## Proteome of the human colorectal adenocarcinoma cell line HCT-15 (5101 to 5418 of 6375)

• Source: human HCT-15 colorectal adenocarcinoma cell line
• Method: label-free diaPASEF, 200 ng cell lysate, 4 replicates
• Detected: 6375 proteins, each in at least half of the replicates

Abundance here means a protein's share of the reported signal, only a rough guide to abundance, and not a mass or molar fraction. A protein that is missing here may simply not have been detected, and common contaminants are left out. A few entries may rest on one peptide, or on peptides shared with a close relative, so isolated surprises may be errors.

| gene name | accession | name | abundance (ppm) | found in |
| --- | --- | --- | --- | --- |
| RHBDF2 | Q6PJF5 | Inactive rhomboid protein 2 | 7.4 | 4/4 |
| TP53I3 | Q53FA7 | Quinone oxidoreductase PIG3 | 7.4 | 4/4 |
| SMPD1 | P17405 | Sphingomyelin phosphodiesterase | 7.4 | 4/4 |
| C1RL | Q9NZP8 | Complement C1r subcomponent-like protein | 7.4 | 4/4 |
| EMC7 | Q9NPA0 | Endoplasmic reticulum membrane protein complex subunit 7 | 7.4 | 4/4 |
| BCL11B | Q9C0K0 | B-cell lymphoma/leukemia 11B | 7.4 | 4/4 |
| SFXN4 | Q6P4A7 | Sideroflexin-4 | 7.4 | 4/4 |
| GPX4 | P36969 | Phospholipid hydroperoxide glutathione peroxidase GPX4 | 7.4 | 4/4 |
| TNFRSF1A | P19438 | Tumor necrosis factor receptor superfamily member 1A | 7.4 | 4/4 |
| ELAVL2 | Q12926 | ELAV-like protein 2 | 7.4 | 3/4 |
| IREB2 | P48200 | Iron-responsive element-binding protein 2 | 7.4 | 4/4 |
| C8orf33 | Q9H7E9 | UPF0488 protein C8orf33 | 7.4 | 4/4 |
| SPICE1 | Q8N0Z3 | Spindle and centriole-associated protein 1 | 7.4 | 4/4 |
| ZC3H7A | Q8IWR0 | Zinc finger CCCH domain-containing protein 7A | 7.4 | 4/4 |
| PCCB | P05166 | Propionyl-CoA carboxylase beta chain, mitochondrial | 7.4 | 4/4 |
| ATE1 | O95260 | Arginyl-tRNA--protein transferase 1 | 7.3 | 4/4 |
| PCGF5 | Q86SE9 | Polycomb group RING finger protein 5 | 7.3 | 4/4 |
| EXTL2 | Q9UBQ6 | Exostosin-like 2 | 7.3 | 4/4 |
| EHHADH | Q08426 | Peroxisomal bifunctional enzyme | 7.3 | 4/4 |
| PUM3 | Q15397 | Pumilio homolog 3 | 7.3 | 3/4 |
| ADGRA3 | Q8IWK6 | Adhesion G protein-coupled receptor A3 | 7.3 | 4/4 |
| ANKRA2 | Q9H9E1 | Ankyrin repeat family A protein 2 | 7.3 | 4/4 |
| EED | O75530 | Polycomb protein EED | 7.3 | 4/4 |
| SIX1 | Q15475 | Homeobox protein SIX1 | 7.3 | 4/4 |
| CRYM | Q14894 | Ketimine reductase mu-crystallin | 7.3 | 4/4 |
| CCZ1B/CCZ1 | P86790 | Vacuolar fusion protein CCZ1 homolog B | 7.3 | 3/4 |
| BTAF1 | O14981 | TATA-binding protein-associated factor 172 | 7.3 | 4/4 |
| CTDSP1 | Q9GZU7 | Carboxy-terminal domain RNA polymerase II polypeptide A small phosphatase 1 | 7.3 | 4/4 |
| DAZAP2 | Q15038 | DAZ-associated protein 2 | 7.3 | 4/4 |
| DCBLD1 | Q8N8Z6 | Discoidin, CUB and LCCL domain-containing protein 1 | 7.3 | 4/4 |
| TXNRD2 | Q9NNW7 | Thioredoxin reductase 2, mitochondrial | 7.3 | 4/4 |
| SYNPO | Q8N3V7 | Synaptopodin | 7.3 | 4/4 |
| SPAG1 | Q07617 | Sperm-associated antigen 1 | 7.3 | 4/4 |
| NFATC3 | Q12968 | Nuclear factor of activated T-cells, cytoplasmic 3 | 7.3 | 4/4 |
| UBR3 | Q6ZT12 | E3 ubiquitin-protein ligase UBR3 | 7.3 | 4/4 |
| INTS5 | Q6P9B9 | Integrator complex subunit 5 | 7.3 | 4/4 |
| MFSD1 | Q9H3U5 | Lysosomal dipeptide transporter MFSD1 | 7.3 | 4/4 |
| PRPF38A | Q8NAV1 | Pre-mRNA-splicing factor 38A | 7.3 | 4/4 |
| GOLGA7B | Q2TAP0 | Golgin subfamily A member 7B | 7.3 | 4/4 |
| SPRYD4 | Q8WW59 | SPRY domain-containing protein 4 | 7.2 | 3/4 |
| ARNT | P27540 | Aryl hydrocarbon receptor nuclear translocator | 7.2 | 4/4 |
| SEC24B | O95487 | Protein transport protein Sec24B | 7.2 | 4/4 |
| FRK | P42685 | Tyrosine-protein kinase FRK | 7.2 | 4/4 |
| KCTD5 | Q9NXV2 | BTB/POZ domain-containing protein KCTD5 | 7.2 | 4/4 |
| MLLT6 | P55198 | Protein AF-17 | 7.2 | 4/4 |
| SREBF2 | Q12772 | Sterol regulatory element-binding protein 2 | 7.2 | 4/4 |
| RXRA | P19793 | Retinoic acid receptor RXR-alpha | 7.2 | 4/4 |
| ALAD | P13716 | Delta-aminolevulinic acid dehydratase | 7.2 | 4/4 |
| ZNF780A | O75290 | Zinc finger protein 780A | 7.2 | 3/4 |
| TRADD | Q15628 | Tumor necrosis factor receptor type 1-associated DEATH domain protein | 7.2 | 4/4 |
| TPM4 | K7EQW8 |  | 7.2 | 4/4 |
| HID1 | Q8IV36 | Protein HID1 | 7.2 | 4/4 |
| NDUFAF7 | Q7L592 | Protein arginine methyltransferase NDUFAF7, mitochondrial | 7.2 | 4/4 |
| IQGAP3 | Q86VI3 | Ras GTPase-activating-like protein IQGAP3 | 7.2 | 4/4 |
| TMC5 | Q6UXY8 | Transmembrane channel-like protein 5 | 7.2 | 3/4 |
| PTS | Q03393 | 6-pyruvoyl tetrahydrobiopterin synthase | 7.2 | 4/4 |
| CECR2 | Q9BXF3 | Chromatin remodeling regulator CECR2 | 7.2 | 4/4 |
| OSMR | Q99650 | Oncostatin-M-specific receptor subunit beta | 7.1 | 4/4 |
| NKAPD1 | Q6ZUT1 | Uncharacterized protein NKAPD1 | 7.1 | 4/4 |
| TRIP13 | Q15645 | Pachytene checkpoint protein 2 homolog | 7.1 | 4/4 |
| SLC25A4 | P12235 | ADP/ATP translocase 1 | 7.1 | 4/4 |
| DLG3 | Q92796 | Disks large homolog 3 | 7.1 | 4/4 |
| BCL6 | P41182 | B-cell lymphoma 6 protein | 7.1 | 2/4 |
| AGR3 | Q8TD06 | Anterior gradient protein 3 | 7.1 | 2/4 |
| EPHB3 | P54753 | Ephrin type-B receptor 3 | 7.1 | 3/4 |
| ZKSCAN1 | P17029 | Zinc finger protein with KRAB and SCAN domains 1 | 7.1 | 4/4 |
| TXNL4A | P83876 | Thioredoxin-like protein 4A | 7.1 | 4/4 |
| ZFP91 | Q96JP5 | E3 ubiquitin-protein ligase ZFP91 | 7.1 | 4/4 |
| PCID2 | Q5JVF3 | PCI domain-containing protein 2 | 7.1 | 4/4 |
| TFB1M | Q8WVM0 | Dimethyladenosine transferase 1, mitochondrial | 7.1 | 4/4 |
| IDUA | P35475 | Alpha-L-iduronidase | 7.1 | 2/4 |
| PRC1 | O43663 | Protein regulator of cytokinesis 1 | 7.1 | 4/4 |
| HSH2D | Q96JZ2 | Hematopoietic SH2 domain-containing protein | 7.1 | 3/4 |
| EPB41L5 | Q9HCM4 | Band 4.1-like protein 5 | 7 | 4/4 |
| TATDN3 | Q17R31 | Deoxyribonuclease TATDN3 | 7 | 3/4 |
| RNASEH2B | Q5TBB1 | Ribonuclease H2 subunit B | 7 | 4/4 |
| COG4 | Q9H9E3 | Conserved oligomeric Golgi complex subunit 4 | 7 | 4/4 |
| FAM83D | Q9H4H8 | Protein FAM83D | 7 | 4/4 |
| APH1A | Q96BI3 | Gamma-secretase subunit APH-1A | 7 | 4/4 |
| EIF2B1 | Q14232 | Translation initiation factor eIF2B subunit alpha | 7 | 3/4 |
| SEC24A | O95486 | Protein transport protein Sec24A | 7 | 3/4 |
| ALDH16A1 | Q8IZ83 | Aldehyde dehydrogenase family 16 member A1 | 7 | 3/4 |
| NSMCE1 | Q8WV22 | Non-structural maintenance of chromosomes element 1 homolog | 7 | 4/4 |
| NFATC1 | O95644 | Nuclear factor of activated T-cells, cytoplasmic 1 | 7 | 4/4 |
| INF2 | Q27J81 | Inverted formin-2 | 7 | 4/4 |
| ZNF143 | P52747 | Zinc finger protein 143 | 7 | 4/4 |
| AHDC1 | Q5TGY3 | Transcription factor Gibbin | 7 | 4/4 |
| DDX56 | Q9NY93 | Probable ATP-dependent RNA helicase DDX56 | 7 | 4/4 |
| PHLDB1 | Q86UU1 | Pleckstrin homology-like domain family B member 1 | 7 | 4/4 |
| TRIM8 | Q9BZR9 | E3 ubiquitin-protein ligase TRIM8 | 7 | 3/4 |
| ARHGAP32 | A7KAX9 | Rho GTPase-activating protein 32 | 7 | 3/4 |
| CMTM4 | Q8IZR5 | CKLF-like MARVEL transmembrane domain-containing protein 4 | 7 | 4/4 |
| DDX41 | Q9UJV9 | Probable ATP-dependent RNA helicase DDX41 | 7 | 4/4 |
| ZMYM4 | Q5VZL5 | Zinc finger MYM-type protein 4 | 7 | 4/4 |
| TRIM3 | O75382 | Tripartite motif-containing protein 3 | 7 | 4/4 |
| CUL4A | Q13619 | Cullin-4A | 7 | 4/4 |
| CA9 | Q16790 | Carbonic anhydrase 9 | 7 | 3/4 |
| FXYD5 | Q96DB9 | FXYD domain-containing ion transport regulator 5 | 7 | 4/4 |
| GSDMD | P57764 | Gasdermin-D | 7 | 4/4 |
| BAZ1B | Q9UIG0 | Tyrosine-protein kinase BAZ1B | 6.9 | 3/4 |
| RSL24D1 | Q9UHA3 | Probable ribosome biogenesis protein RLP24 | 6.9 | 4/4 |
| TADA3 | O75528 | Transcriptional adapter 3 | 6.9 | 4/4 |
| DNMT3B | Q9UBC3 | DNA (cytosine-5)-methyltransferase 3B | 6.9 | 2/4 |
| ALKBH6 | Q3KRA9 | Probable RNA/DNA demethylase ALKBH6 | 6.9 | 4/4 |
| PARVA | Q9NVD7 | Alpha-parvin | 6.9 | 4/4 |
| MRPS14 | O60783 | Small ribosomal subunit protein uS14m | 6.9 | 3/4 |
| H6PD | O95479 | GDH/6PGL endoplasmic bifunctional protein | 6.9 | 4/4 |
| ANKRD20A12P | Q8NF67 | Putative ankyrin repeat domain-containing protein 20A12 pseudogene | 6.9 | 4/4 |
| PRDM10 | Q9NQV6 | PR domain zinc finger protein 10 | 6.9 | 4/4 |
| VPS35L | Q7Z3J2 | VPS35 endosomal protein-sorting factor-like | 6.9 | 3/4 |
| MTFR1L | Q9H019 | Mitochondrial fission regulator 1-like | 6.9 | 4/4 |
| IRAG1 | Q9Y6F6 | Inositol 1,4,5-triphosphate receptor associated 1 | 6.9 | 4/4 |
| DNM3 | Q9UQ16 | Dynamin-3 | 6.9 | 4/4 |
| SYNJ2 | O15056 | Synaptojanin-2 | 6.9 | 3/4 |
| HK1 | P19367 | Hexokinase-1 | 6.8 | 4/4 |
| TRIM16 | O95361 | Tripartite motif-containing protein 16 | 6.8 | 4/4 |
| SRSF4 | Q08170 | Serine/arginine-rich splicing factor 4 | 6.8 | 4/4 |
| ZFHX3 | Q15911 | Zinc finger homeobox protein 3 | 6.8 | 4/4 |
| MAPKAPK5 | Q8IW41 | MAP kinase-activated protein kinase 5 | 6.8 | 3/4 |
| NAE1 | Q13564 | NEDD8-activating enzyme E1 regulatory subunit | 6.8 | 4/4 |
| NCBP3 | Q53F19 | Nuclear cap-binding protein subunit 3 | 6.8 | 4/4 |
| TRIM47 | A0A0M3HER3 | Tripartite motif containing 47 | 6.8 | 4/4 |
| CDKAL1 | Q5VV42 | Threonylcarbamoyladenosine tRNA methylthiotransferase | 6.8 | 4/4 |
| FARS2 | O95363 | Phenylalanine--tRNA ligase, mitochondrial | 6.8 | 4/4 |
| PURB | Q96QR8 | Transcriptional regulator protein Pur-beta | 6.8 | 4/4 |
| PRKCI | P41743 | Protein kinase C iota type | 6.8 | 3/4 |
| ZNF248 | Q8NDW4 | Zinc finger protein 248 | 6.8 | 4/4 |
| ADPGK | Q9BRR6 | ADP-dependent glucokinase | 6.8 | 4/4 |
| CNNM2 | Q9H8M5 | Metal transporter CNNM2 | 6.8 | 4/4 |
| GOSR1 | O95249 | Golgi SNAP receptor complex member 1 | 6.8 | 3/4 |
| MCM5 | P33992 | DNA replication licensing factor MCM5 | 6.8 | 4/4 |
| MT-ND3 | P03897 | NADH-ubiquinone oxidoreductase chain 3 | 6.8 | 4/4 |
| JPH1 | Q9HDC5 | Junctophilin-1 | 6.8 | 4/4 |
| MRPL20 | Q9BYC9 | Large ribosomal subunit protein bL20m | 6.7 | 4/4 |
| IER3IP1 | Q9Y5U9 | Immediate early response 3-interacting protein 1 | 6.7 | 4/4 |
| SQOR | Q9Y6N5 | Sulfide:quinone oxidoreductase, mitochondrial | 6.7 | 4/4 |
| PTPRU | Q92729 | Receptor-type tyrosine-protein phosphatase U | 6.7 | 4/4 |
| HK2 | P52789 | Hexokinase-2 | 6.7 | 4/4 |
| MTCL1 | Q9Y4B5 | Microtubule cross-linking factor 1 | 6.7 | 4/4 |
| SLC20A1 | Q8WUM9 | Sodium-dependent phosphate transporter 1 | 6.7 | 4/4 |
| OSBPL3 | Q9H4L5 | Oxysterol-binding protein-related protein 3 | 6.7 | 4/4 |
| MAP2K6 | P52564 | Dual specificity mitogen-activated protein kinase kinase 6 | 6.7 | 4/4 |
| IDNK | Q5T6J7 | Probable gluconokinase | 6.7 | 4/4 |
| NFX1 | Q12986 | Transcriptional repressor NF-X1 | 6.7 | 4/4 |
| SPAST | Q9UBP0 | Spastin | 6.7 | 3/4 |
| SPRY2 | O43597 | Protein sprouty homolog 2 | 6.7 | 4/4 |
| TOR1A | O14656 | Torsin-1A | 6.7 | 4/4 |
| DMAP1 | Q9NPF5 | DNA methyltransferase 1-associated protein 1 | 6.7 | 4/4 |
| ZFPM1 | Q8IX07 | Zinc finger protein ZFPM1 | 6.7 | 3/4 |
| ZNF318 | Q5VUA4 | Zinc finger protein 318 | 6.7 | 4/4 |
| TMOD2 | Q9NZR1 | Tropomodulin-2 | 6.7 | 4/4 |
| DERA | Q9Y315 | Deoxyribose-phosphate aldolase | 6.7 | 3/4 |
| DHX30 | Q7L2E3 | ATP-dependent RNA helicase DHX30 | 6.7 | 4/4 |
| PALS1 | Q8N3R9 | Protein PALS1 | 6.7 | 4/4 |
| COG7 | P83436 | Conserved oligomeric Golgi complex subunit 7 | 6.7 | 4/4 |
| SKA1 | Q96BD8 | SKA complex subunit 1 | 6.7 | 4/4 |
| ITGB8 | P26012 | Integrin beta-8 | 6.6 | 4/4 |
| VWA8 | A3KMH1 | von Willebrand factor A domain-containing protein 8 | 6.6 | 3/4 |
| PPP1R14C | Q8TAE6 | Protein phosphatase 1 regulatory subunit 14C | 6.6 | 4/4 |
| ERGIC1 | Q969X5 | Endoplasmic reticulum-Golgi intermediate compartment protein 1 | 6.6 | 4/4 |
| STARD10 | Q9Y365 | START domain-containing protein 10 | 6.6 | 3/4 |
| CCNYL1 | Q8N7R7 | Cyclin-Y-like protein 1 | 6.6 | 4/4 |
| RAB3GAP2 | Q9H2M9 | Rab3 GTPase-activating protein non-catalytic subunit | 6.6 | 4/4 |
| ARID3B | Q8IVW6 | AT-rich interactive domain-containing protein 3B | 6.6 | 4/4 |
| NIF3L1 | Q9GZT8 | NIF3-like protein 1 | 6.6 | 4/4 |
| EFNA2 | O43921 | Ephrin-A2 | 6.6 | 4/4 |
| BCL2L15 | Q5TBC7 | Bcl-2-like protein 15 | 6.6 | 4/4 |
| TMEM126B | Q8IUX1 | Complex I assembly factor TMEM126B, mitochondrial | 6.6 | 4/4 |
| ATL2 | Q8NHH9 | Atlastin-2 | 6.6 | 4/4 |
| TFPT | P0C1Z6 | TCF3 fusion partner | 6.6 | 4/4 |
| ATG7 | O95352 | Ubiquitin-like modifier-activating enzyme ATG7 | 6.6 | 4/4 |
| NDUFA9 | Q16795 | NADH dehydrogenase [ubiquinone] 1 alpha subcomplex subunit 9, mitochondrial | 6.6 | 4/4 |
| EFNA3 | P52797 | Ephrin-A3 | 6.6 | 4/4 |
| RFK | Q969G6 | Riboflavin kinase | 6.6 | 3/4 |
| UPF3A | Q9H1J1 | Regulator of nonsense transcripts 3A | 6.6 | 4/4 |
| PDPK1 | O15530 | 3-phosphoinositide-dependent protein kinase 1 | 6.6 | 4/4 |
| MORN2 | Q502X0 | MORN repeat-containing protein 2 | 6.6 | 4/4 |
| SURF4 | O15260 | Surfeit locus protein 4 | 6.6 | 4/4 |
| EIF2B4 | Q9UI10 | Translation initiation factor eIF2B subunit delta | 6.5 | 3/4 |
| LTBP1 | Q14766 | Latent-transforming growth factor beta-binding protein 1 | 6.5 | 4/4 |
| ELAC2 | Q9BQ52 | Zinc phosphodiesterase ELAC protein 2 | 6.5 | 4/4 |
| CNNM4 | Q6P4Q7 | Metal transporter CNNM4 | 6.5 | 4/4 |
| LCMT1 | Q9UIC8 | Leucine carboxyl methyltransferase 1 | 6.5 | 3/4 |
| PPP2R5A | Q15172 | Serine/threonine-protein phosphatase 2A 56 kDa regulatory subunit alpha isoform | 6.5 | 4/4 |
| SYTL2 | A0A0U1RR07 | Synaptotagmin-like protein 2 | 6.5 | 4/4 |
| PHYH | O14832 | Phytanoyl-CoA dioxygenase, peroxisomal | 6.5 | 4/4 |
| DIPK2A | Q8NDZ4 | Divergent protein kinase domain 2A | 6.5 | 4/4 |
| MOCOS | Q96EN8 | Molybdenum cofactor sulfurase | 6.5 | 4/4 |
| ZKSCAN8 | Q15776 | Zinc finger protein with KRAB and SCAN domains 8 | 6.5 | 4/4 |
| RHOT2 | Q8IXI1 | Mitochondrial Rho GTPase 2 | 6.5 | 4/4 |
| HS2ST1 | Q7LGA3 | Heparan sulfate 2-O-sulfotransferase 1 | 6.5 | 4/4 |
| PSMB9 | P28065 | Proteasome subunit beta type-9 | 6.5 | 3/4 |
| NEMF | O60524 | Ribosome quality control complex subunit NEMF | 6.4 | 4/4 |
| RBM15 | Q96T37 | RNA-binding protein 15 | 6.4 | 4/4 |
| SLC17A5 | Q9NRA2 | Sialin | 6.4 | 4/4 |
| NOL6 | Q9H6R4 | Nucleolar protein 6 | 6.4 | 4/4 |
| MRPS12 | O15235 | Small ribosomal subunit protein uS12m | 6.4 | 3/4 |
| MTCH2 | Q9Y6C9 | Mitochondrial carrier homolog 2 | 6.4 | 4/4 |
| DPF3 | Q92784 | Zinc finger protein DPF3 | 6.4 | 4/4 |
| TP53I11 | O14683 | Tumor protein p53-inducible protein 11 | 6.4 | 4/4 |
| RILP | Q96NA2 | Rab-interacting lysosomal protein | 6.4 | 4/4 |
| CLCN2 | P51788 | Chloride channel protein 2 | 6.4 | 4/4 |
| ADISSP | Q9GZN8 | Adipose-secreted signaling protein | 6.4 | 4/4 |
| PRPF18 | Q99633 | Pre-mRNA-splicing factor 18 | 6.4 | 4/4 |
| EIF4E2 | O60573 | Eukaryotic translation initiation factor 4E type 2 | 6.4 | 4/4 |
| UPRT | Q96BW1 | Uracil phosphoribosyltransferase homolog | 6.4 | 4/4 |
| COASY | Q13057 | Bifunctional coenzyme A synthase | 6.4 | 4/4 |
| ARFGAP3 | Q9NP61 | ADP-ribosylation factor GTPase-activating protein 3 | 6.4 | 4/4 |
| ZDHHC6 | Q9H6R6 | Palmitoyltransferase ZDHHC6 | 6.4 | 4/4 |
| GTF3C4 | Q9UKN8 | General transcription factor 3C polypeptide 4 | 6.4 | 4/4 |
| MEAK7 | Q6P9B6 | MTOR-associated protein MEAK7 | 6.4 | 4/4 |
| KIF6 | Q6ZMV9 | Kinesin-like protein KIF6 | 6.4 | 2/4 |
| HMGA2 | P52926 | High mobility group protein HMGI-C | 6.4 | 4/4 |
| CHPF | Q8IZ52 | Chondroitin sulfate synthase 2 | 6.3 | 4/4 |
| TPRN | Q4KMQ1 | Taperin | 6.3 | 4/4 |
| FXR2 | P51116 | RNA-binding protein FXR2 | 6.3 | 4/4 |
| LRCH3 | Q96II8 | DISP complex protein LRCH3 | 6.3 | 4/4 |
| TOR4A | Q9NXH8 | Torsin-4A | 6.3 | 4/4 |
| PINX1 | Q96BK5 | PIN2/TERF1-interacting telomerase inhibitor 1 | 6.3 | 4/4 |
| MGA | Q8IWI9 | MAX gene-associated protein | 6.3 | 4/4 |
| AP3M1 | Q9Y2T2 | AP-3 complex subunit mu-1 | 6.3 | 4/4 |
| SLC5A3 | P53794 | Sodium/myo-inositol cotransporter | 6.3 | 4/4 |
| MDK | P21741 | Midkine | 6.3 | 4/4 |
| RPL7L1 | Q6DKI1 | Ribosomal protein uL30-like | 6.3 | 3/4 |
| CAMK2G | Q13555 | Calcium/calmodulin-dependent protein kinase type II subunit gamma | 6.3 | 4/4 |
| CPS1 | P31327 | Carbamoyl-phosphate synthase [ammonia], mitochondrial | 6.3 | 4/4 |
| SPIN1 | Q9Y657 | Spindlin-1 | 6.3 | 4/4 |
| MYPN | Q86TC9 | Myopalladin | 6.3 | 3/4 |
| UGGT2 | Q9NYU1 | UDP-glucose:glycoprotein glucosyltransferase 2 | 6.3 | 3/4 |
| ARSL | P51690 | Arylsulfatase L | 6.3 | 2/4 |
| SLC9A1 | P19634 | Sodium/hydrogen exchanger 1 | 6.3 | 4/4 |
| SH2D4A | Q9H788 | SH2 domain-containing protein 4A | 6.3 | 4/4 |
| CEP192 | Q8TEP8 | Centrosomal protein of 192 kDa | 6.3 | 4/4 |
| FAM20B | O75063 | Glycosaminoglycan xylosylkinase | 6.3 | 4/4 |
| LURAP1L | Q8IV03 | Leucine rich adaptor protein 1-like | 6.3 | 2/4 |
| LARP7 | Q4G0J3 | La-related protein 7 | 6.3 | 4/4 |
| NKRF | O15226 | NF-kappa-B-repressing factor | 6.3 | 3/4 |
| PSRC1 | Q6PGN9 | Proline/serine-rich coiled-coil protein 1 | 6.3 | 4/4 |
| OMA1 | Q96E52 | Metalloendopeptidase OMA1, mitochondrial | 6.3 | 4/4 |
| DIP2A | Q14689 | Disco-interacting protein 2 homolog A | 6.2 | 4/4 |
| EXOC5 | O00471 | Exocyst complex component 5 | 6.2 | 4/4 |
| PPTC7 | Q8NI37 | Protein phosphatase PTC7 homolog | 6.2 | 3/4 |
| CNOT1 | A5YKK6 | CCR4-NOT transcription complex subunit 1 | 6.2 | 4/4 |
| SNX7 | Q9UNH6 | Sorting nexin-7 | 6.2 | 4/4 |
| BCOR | Q6W2J9 | BCL-6 corepressor | 6.2 | 4/4 |
| ZSCAN25 | Q6NSZ9 | Zinc finger and SCAN domain-containing protein 25 | 6.2 | 3/4 |
| ETV4 | P43268 | ETS translocation variant 4 | 6.2 | 3/4 |
| SUN1 | O94901 | SUN domain-containing protein 1 | 6.2 | 4/4 |
| TBX3 | O15119 | T-box transcription factor TBX3 | 6.2 | 4/4 |
| CRAT | P43155 | Carnitine O-acetyltransferase | 6.2 | 4/4 |
| MICAL3 | Q7RTP6 | [F-actin]-monooxygenase MICAL3 | 6.2 | 4/4 |
| POLR1E | Q9GZS1 | DNA-directed RNA polymerase I subunit RPA49 | 6.2 | 4/4 |
| FSTL3 | O95633 | Follistatin-related protein 3 | 6.2 | 4/4 |
| PREPL | Q4J6C6 | Prolyl endopeptidase-like | 6.2 | 4/4 |
| TADA1 | Q96BN2 | Transcriptional adapter 1 | 6.2 | 4/4 |
| TIMM17B | O60830 | Mitochondrial import inner membrane translocase subunit Tim17-B | 6.2 | 3/4 |
| NFATC2 | Q13469 | Nuclear factor of activated T-cells, cytoplasmic 2 | 6.2 | 4/4 |
| MRPL51 | Q4U2R6 | Large ribosomal subunit protein mL51 | 6.2 | 4/4 |
| EIPR1 | Q53HC9 | EARP and GARP complex-interacting protein 1 | 6.2 | 4/4 |
| FAH | P16930 | Fumarylacetoacetase | 6.2 | 4/4 |
| TSR1 | Q2NL82 | Pre-rRNA-processing protein TSR1 homolog | 6.2 | 4/4 |
| PNPT1 | Q8TCS8 | Polyribonucleotide nucleotidyltransferase 1, mitochondrial | 6.2 | 4/4 |
| AP2A2 | O94973 | AP-2 complex subunit alpha-2 | 6.2 | 3/4 |
| RIOK1 | Q9BRS2 | Serine/threonine-protein kinase RIO1 | 6.2 | 4/4 |
| FECH | P22830 | Ferrochelatase, mitochondrial | 6.2 | 4/4 |
| PPT2 | Q9UMR5 | Lysosomal thioesterase PPT2 | 6.2 | 3/4 |
| DHRS4 | Q9BTZ2 | Dehydrogenase/reductase SDR family member 4 | 6.2 | 4/4 |
| MRPL3 | P09001 | Large ribosomal subunit protein uL3m | 6.2 | 4/4 |
| DDX60L | Q5H9U9 | Probable ATP-dependent RNA helicase DDX60-like | 6.2 | 3/4 |
| ZKSCAN3 | Q9BRR0 | Zinc finger protein with KRAB and SCAN domains 3 | 6.1 | 4/4 |
| ABCF3 | Q9NUQ8 | ATP-binding cassette sub-family F member 3 | 6.1 | 4/4 |
| NUDT16 | Q96DE0 | U8 snoRNA-decapping enzyme | 6.1 | 3/4 |
| CLCN7 | P51798 | H(+)/Cl(-) exchange transporter 7 | 6.1 | 4/4 |
| KIF15 | Q9NS87 | Kinesin-like protein KIF15 | 6.1 | 4/4 |
| RPS19BP1 | Q86WX3 | Active regulator of SIRT1 | 6.1 | 4/4 |
| PARD3 | Q8TEW0 | Partitioning defective 3 homolog | 6.1 | 4/4 |
| ZSCAN21 | Q9Y5A6 | Zinc finger and SCAN domain-containing protein 21 | 6.1 | 4/4 |
| SACM1L | Q9NTJ5 | Phosphatidylinositol-3-phosphatase SAC1 | 6.1 | 3/4 |
| AURKA | O14965 | Aurora kinase A | 6.1 | 4/4 |
| RABGGTA | Q92696 | Geranylgeranyl transferase type-2 subunit alpha | 6.1 | 4/4 |
| RNF168 | Q8IYW5 | E3 ubiquitin-protein ligase RNF168 | 6.1 | 4/4 |
| TNFRSF10C | O14798 | Tumor necrosis factor receptor superfamily member 10C | 6.1 | 3/4 |
| AXIN1 | O15169 | Axin-1 | 6.1 | 4/4 |
| CSF1 | P09603 | Macrophage colony-stimulating factor 1 | 6.1 | 4/4 |
| ATP6V1H | Q9UI12 | V-type proton ATPase subunit H | 6.1 | 4/4 |
| SSR3 | Q9UNL2 | Translocon-associated protein subunit gamma | 6.1 | 4/4 |
| CYSRT1 | A8MQ03 | Cysteine-rich tail protein 1 | 6.1 | 4/4 |
| LBH | Q53QV2 | Protein LBH | 6.1 | 3/4 |
| FHIP1B | Q8N612 | FHF complex subunit HOOK-interacting protein 1B | 6.1 | 4/4 |
| MTARC1 | Q5VT66 | Mitochondrial amidoxime-reducing component 1 | 6.1 | 4/4 |
| HSPG2 | P98160 | Basement membrane-specific heparan sulfate proteoglycan core protein | 6.1 | 4/4 |
| STK11IP | Q8N1F8 | Serine/threonine-protein kinase 11-interacting protein | 6.1 | 4/4 |
| C1orf53 | Q5VUE5 | Uncharacterized protein C1orf53 | 6.1 | 4/4 |
| UNKL | Q9H9P5 | Putative E3 ubiquitin-protein ligase UNKL | 6 | 4/4 |
| CPT1A | P50416 | Carnitine O-palmitoyltransferase 1, liver isoform | 6 | 4/4 |
| SPRYD7 | Q5W111 | SPRY domain-containing protein 7 | 6 | 4/4 |
| UBE3A | Q05086 | Ubiquitin-protein ligase E3A | 6 | 4/4 |
| MKRN3 | Q13064 | E3 ubiquitin-protein ligase makorin-3 | 6 | 4/4 |
| MINDY3 | Q9H8M7 | Ubiquitin carboxyl-terminal hydrolase MINDY-3 | 6 | 4/4 |
| PTRH1 | Q86Y79 | Peptidyl-tRNA hydrolase | 6 | 4/4 |
| COG6 | Q9Y2V7 | Conserved oligomeric Golgi complex subunit 6 | 6 | 4/4 |
| RDH11 | Q8TC12 | Retinol dehydrogenase 11 | 6 | 4/4 |
| TIMMDC1 | Q9NPL8 | Complex I assembly factor TIMMDC1, mitochondrial | 6 | 4/4 |
| SPRING1 | Q9H741 | SREBP regulating gene protein | 6 | 4/4 |
| IRF2 | P14316 | Interferon regulatory factor 2 | 6 | 4/4 |
| SPATS2 | Q86XZ4 | Spermatogenesis-associated serine-rich protein 2 | 6 | 4/4 |
| CKAP2 | Q8WWK9 | Cytoskeleton-associated protein 2 | 6 | 4/4 |
| SUPV3L1 | Q8IYB8 | ATP-dependent RNA helicase SUPV3L1, mitochondrial | 6 | 4/4 |
| METTL1 | Q9UBP6 | tRNA (guanine-N(7)-)-methyltransferase | 6 | 4/4 |
| LRWD1 | Q9UFC0 | Leucine-rich repeat and WD repeat-containing protein 1 | 6 | 4/4 |
| WDR83 | Q9BRX9 | WD repeat domain-containing protein 83 | 6 | 4/4 |
| NAGK | Q9UJ70 | N-acetyl-D-glucosamine kinase | 6 | 3/4 |
| RXYLT1 | Q9Y2B1 | Ribitol-5-phosphate xylosyltransferase 1 | 6 | 4/4 |
| CDC42BPB | Q9Y5S2 | Serine/threonine-protein kinase MRCK beta | 6 | 4/4 |
| MARS2 | Q96GW9 | Methionine--tRNA ligase, mitochondrial | 6 | 4/4 |
| C3orf33 | Q6P1S2 | Protein C3orf33 | 6 | 3/4 |
| YIPF5 | Q969M3 | Protein YIPF5 | 6 | 4/4 |
| RALBP1 | Q15311 | RalA-binding protein 1 | 5.9 | 4/4 |